D2HGDH (D-2-hydroxyglutarate dehydrogenase, mitochondrial) in Homo sapiens (entries 1 to 162 of 324)

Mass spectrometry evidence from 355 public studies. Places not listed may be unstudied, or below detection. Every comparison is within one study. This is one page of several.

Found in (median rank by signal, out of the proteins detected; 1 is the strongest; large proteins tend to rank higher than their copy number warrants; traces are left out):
- Merkel cell carcinoma xenograft tumor (Homo sapiens with Mus musculus) | no. 1400 of 11000 (1 study)
- kidney tubules | no. 980 of 5000 (1 study)
- soleus muscle | no. 1000 of 4700 (2 studies)
- left ventricle myocardium | no. 810 of 2700 (2 studies, 400 to 1200)
- PEO1 cells | no. 1400 of 6300 (1 study)
- heart left ventricle | no. 1300 of 4300 (4 studies, 1200 to 1500)
- brain | no. 1500 of 5500 (2 studies, 920 to 2100)
- kidney tubulointerstitium | no. 1700 of 6800 (1 study)
- substantia nigra | no. 1500 of 5200 (1 study)
- heart | no. 1400 of 4200 (3 studies, 1300 to 2200)
- KM12C cells | no. 1800 of 6800 (1 study)
- primary hepatocytes | no. 1600 of 5400 (2 studies, 1500 to 1800)
- right ventricle myocardium | no. 1200 of 2600 (1 study)
- occipital artery | no. 1500 of 4200 (1 study)
- kidney cortex | no. 1700 of 4600 (2 studies, 1300 to 2000)
- left atrial appendage | no. 1100 of 2200 (1 study)
- differentiated neurons | no. 1400 of 3200 (1 study)
- left atrium | no. 1800 of 5300 (1 study)
- skeletal muscle | no. 1600 of 4200 (5 studies, 1200 to 3300)
- kidney | no. 1500 of 3600 (6 studies, 1200 to 1900)
- left ventricle | no. 1800 of 5000 (5 studies, 1200 to 2500)
- myocardium | no. 1400 of 2800 (1 study)
- skeletal muscle fibers | no. 1200 of 2300 (2 studies, 1000 to 1500)
- interventricular septum | no. 1900 of 5400 (1 study)
- adrenal gland | no. 2200 of 6900 (2 studies, 1800 to 2700)
- VCaP cells | no. 2200 of 6300 (2 studies, 2100 to 2300)
- differentiated neural progenitor cells | no. 2100 of 5900 (1 study)
- skin tumor | no. 2200 of 6500 (1 study)
- temporal artery | no. 1800 of 4200 (1 study)
- enteroids | no. 2200 of 6300 (1 study)
- anterior lens capsule | no. 2100 of 5500 (1 study)
- right atrium | no. 2100 of 5200 (2 studies, 2000 to 2200)
- intestinal epithelial cell monolayers | no. 2200 of 5500 (1 study)
- CA1 region of hippocampus | no. 2100 of 5300 (1 study)
- patient-derived tumoroids | no. 2400 of 6600 (1 study)
- Ramos cells | no. 2500 of 6800 (1 study)
- hepatocytes | no. 1900 of 3800 (6 studies, 1400 to 2100)
- AML cells | no. 2500 of 6600 (1 study)
- C3A cells | no. 1800 of 3400 (1 study)
- temporal cortex | no. 2200 of 4800 (2 studies, 2000 to 2300)
- choroid plexus organoids | no. 2500 of 6300 (1 study)
- SW1463 cells | no. 2900 of 8600 (1 study)
- intestinal organoid monolayers (Homo sapiens with microbial community) | no. 2500 of 6300 (1 study)
- cultured adipocytes | no. 2500 of 6000 (1 study)
- liver | no. 2200 of 4900 (14 studies, middle half 1900 to 2800)
- dentate gyrus | no. 2200 of 4900 (1 study)
- sensorimotor cortex | no. 1800 of 3200 (1 study)
- pancreatic cancer cells | no. 2500 of 5900 (2 studies, 1500 to 3500)
- RC-K8 cells | no. 2900 of 7800 (1 study)
- UPMM3 cells | no. 1900 of 3200 (1 study)
- cerebellum | no. 1900 of 3400 (2 studies, 1600 to 2300)
- diffuse intrinsic pontine glioma cells | no. 2100 of 3800 (1 study)
- occipital cortex | no. 2100 of 3800 (1 study)
- HepG2 cells | no. 2800 of 7000 (16 studies, middle half 2100 to 3300)
- medulla oblongata | no. 1800 of 2900 (1 study)
- middle temporal gyrus | no. 1900 of 3200 (1 study)
- breast | no. 2900 of 7300 (1 study)
- cortical organoids | no. 2700 of 6100 (1 study)
- hippocampus | no. 2200 of 4200 (3 studies, 2200 to 2700)
- jejunal enteroids | no. 2900 of 6700 (1 study)
- prostate cancer organoids | no. 2900 of 7100 (1 study)
- D283 Med cells | no. 3400 of 9600 (1 study)
- intestine | no. 1800 of 2600 (1 study)
- hepatocyte spheroids | no. 2000 of 3200 (3 studies, 1900 to 2100)
- parietal cortex | no. 2200 of 3700 (1 study)
- adipocytes | no. 2000 of 3000 (1 study)
- cerebral cortex | no. 2700 of 5600 (3 studies, 2300 to 3100)
- proximal tubular epithelial cells | no. 2900 of 6400 (1 study)
- frontal cortex | no. 2300 of 4100 (3 studies, 2000 to 2500)
- white matter | no. 3000 of 6900 (1 study)
- KM12SM cells | no. 3000 of 6700 (1 study)
- MCF-7 cells | no. 3000 of 6900 (15 studies, middle half 2700 to 3800)
- colorectal adenoma | no. 2900 of 6300 (2 studies, 2100 to 3700)
- prostate tumor orthograft (Homo sapiens with Mus musculus) | no. 2000 of 3100 (1 study)
- UPMM2 cells | no. 2000 of 3000 (1 study)
- entorhinal cortex | no. 2600 of 4800 (1 study)
- NCI-H660 cells | no. 3600 of 9500 (1 study)
- colorectal cancer organoids | no. 3000 of 6300 (2 studies, 2600 to 3400)
- KM12 cells | no. 2800 of 5500 (2 studies, 2600 to 2900)
- iPSC-derived midbrain progenitor cells | no. 3100 of 6700 (1 study)
- thoracic aorta | no. 3100 of 6800 (1 study)
- premotor cortex | no. 2300 of 3700 (1 study)
- liver spheroids | no. 3000 of 5900 (1 study)
- perirhinal cortex | no. 2700 of 4900 (1 study)
- NB4 cells | no. 2400 of 3800 (1 study)
- LGG275 astrocytoma cells | no. 2900 of 5300 (1 study)
- LNCaP cells | no. 3200 of 6300 (5 studies, 1700 to 4100)
- H441 cells | no. 3500 of 7700 (2 studies, 3300 to 3800)
- HT-29 cells | no. 3900 of 9400 (2 studies, 3400 to 4400)
- N/TERT-1 keratinocytes | no. 3300 of 6900 (1 study)
- KM12L4a cells | no. 3100 of 5600 (1 study)
- colon cancer cells | no. 3200 of 6100 (1 study)
- GSC456 glioblastoma stem cells | no. 3400 of 7000 (1 study)
- 22Rv1 cells | no. 3200 of 6000 (4 studies, 2300 to 3400)
- endometrium | no. 2600 of 4000 (1 study)
- HMC3 cells | no. 3700 of 8100 (2 studies, 3300 to 4200)
- VL-17A cells | no. 3300 of 6100 (1 study)
- cerebral organoids | no. 3500 of 6800 (2 studies, 1900 to 5000)
- brainstem | no. 2700 of 4000 (1 study)
- prefrontal cortex | no. 4000 of 8500 (1 study)
- Caco-2 cells (Homo sapiens with Severe acute respiratory syndrome coronavirus 2) | no. 3400 of 6100 (2 studies, 2700 to 4000)
- HFFF-TERT fibroblasts (Homo sapiens with Human betaherpesvirus 5) | no. 3800 of 7800 (1 study)
- A549 cells (Homo sapiens with Influenza A virus) | no. 4000 of 8800 (2 studies, 3600 to 4400)
- iPSC-derived cardioids | no. 2900 of 4600 (1 study)
- medulloblastoma | no. 3900 of 8200 (1 study)
- DAOY cells | no. 3600 of 7000 (1 study)
- HepAD38 cells | no. 2900 of 4400 (1 study)
- AsPC-1 cells | no. 3200 of 5300 (2 studies, 2300 to 4100)
- SK-MEL-2 cells | no. 3500 of 6600 (1 study)
- breast tumor | no. 3200 of 5400 (2 studies, 2100 to 4300)
- medulloblastoma tumor | no. 4000 of 8300 (1 study)
- iPSC-derived astrocytes | no. 3500 of 6000 (2 studies, 2200 to 4700)
- Calu-3 cells | no. 3900 of 7400 (2 studies, 3400 to 4300)
- jejunal enterocytes | no. 3500 of 6200 (1 study)
- CD4+ T cells | no. 4000 of 7700 (2 studies, 2800 to 5200)
- iPSC-derived cortical neurons | no. 3100 of 4600 (1 study)
- lung tumor | no. 3800 of 6800 (2 studies, 3100 to 4500)
- HEK293T cells | no. 3900 of 7200 (9 studies, middle half 3700 to 4000)
- pancreatic stroma | no. 3400 of 5300 (1 study)
- pancreas | no. 3700 of 6300 (2 studies, 3400 to 3900)
- HEK293T cells (Homo sapiens with Severe acute respiratory syndrome coronavirus 2) | no. 3400 of 5200 (1 study)
- PNT1A cells | no. 3400 of 5300 (1 study)
- Calu-3 cells (Homo sapiens with Severe acute respiratory syndrome coronavirus 2) | no. 4000 of 7400 (3 studies, 3700 to 4300)
- LNCaP AI cells | no. 3900 of 6700 (1 study)
- iPSC-derived cardiomyocytes | no. 4400 of 8500 (2 studies, 4000 to 4700)
- granulosa cells | no. 3400 of 5200 (2 studies, 3000 to 3800)
- H1299 cells | no. 4100 of 7500 (2 studies, 3300 to 4900)
- HFFF-TERT fibroblasts (Homo sapiens with human cytomegalovirus) | no. 3600 of 5800 (1 study)
- A549 cells (Homo sapiens with Human adenovirus C serotype 5) | no. 3600 of 5600 (1 study)
- GP2d cells | no. 4000 of 6700 (1 study)
- hepatic stellate cells | no. 3900 of 6400 (1 study)
- Burkitt lymphoma tumor | no. 3400 of 4900 (1 study)
- Caco-2 cells | no. 4000 of 6800 (3 studies, 2300 to 4800)
- OE33 cells | no. 3600 of 5500 (1 study)
- BE(2)-C cells | no. 4200 of 7400 (1 study)
- WM239A cells | no. 4200 of 7200 (1 study)
- K562 cells | no. 4200 of 7500 (6 studies, 2700 to 5400)
- HEK293 cells | no. 4400 of 8100 (5 studies, 3300 to 5100)
- metastatic pancreatic ductal adenocarcinoma tumor | no. 4100 of 7000 (1 study)
- iPSC-derived retinal pigment epithelium | no. 4300 of 7600 (1 study)
- HPAC cells | no. 3900 of 6100 (1 study)
- A375 cells | no. 4500 of 8100 (3 studies, 4000 to 5700)
- A549-ACE2 cells | no. 4000 of 6300 (1 study)
- lymphoma cell lines | no. 4800 of 9100 (1 study)
- iPSC-derived neurons | no. 4400 of 7600 (2 studies, 4100 to 4600)
- Flp-In T-REx 293 cells | no. 4600 of 8300 (1 study)
- osteosarcoma cells | no. 4200 of 7100 (1 study)
- articular chondrocytes | no. 4300 of 7200 (1 study)
- MV4-11 cells | no. 4600 of 8400 (2 studies, 4300 to 5000)
- mesenchymal stem cells | no. 4200 of 6800 (1 study)
- colorectal tumor | no. 4600 of 8000 (2 studies, 3200 to 5900)
- MIA PaCa-2 cells | no. 4300 of 7000 (3 studies, 4200 to 4700)
- A549-ACE2 cells (Homo sapiens with Severe acute respiratory syndrome coronavirus 2) | no. 4100 of 6300 (1 study)
- HCT116 cells | no. 4600 of 7900 (6 studies, 3800 to 7100)
- HL-60 cells | no. 4000 of 5800 (2 studies, 3800 to 4100)
- HEK293 Flp-In cells | no. 4800 of 8400 (1 study)
- jejunal mucosa | no. 4200 of 6400 (1 study)
- osteoblasts | no. 4400 of 7100 (1 study)
- PANC-1 cells | no. 4800 of 8500 (2 studies, 4600 to 5000)
- fibroblasts (Homo sapiens with Human betaherpesvirus 5) | no. 4300 of 6900 (1 study)
- colon goblet cells | no. 4300 of 6800 (1 study)
- prostate cancer cells | no. 5200 of 9600 (1 study)